Toxoplasma gondii TGGT1_310070 Putative methyltransferase

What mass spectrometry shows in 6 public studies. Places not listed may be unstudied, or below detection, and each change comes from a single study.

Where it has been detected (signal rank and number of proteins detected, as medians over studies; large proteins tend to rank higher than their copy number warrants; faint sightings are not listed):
• tachyzoites  rank 500 of 4400 (3 studies, 420 to 1000)
• cultured cells  rank 510 of 2600 (1 study)

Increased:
• Toxoplasma gondii infection vs uninfected — cultured human cells — quantified only in infected (n=6)

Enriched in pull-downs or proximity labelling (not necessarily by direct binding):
• FRM1-TurboID biotinylation vs parental strain without TurboID — streptavidin pull-downs from Toxoplasma gondii RH tachyzoites grown in human fibroblasts — quantified only in FRM1-TurboID (n=3)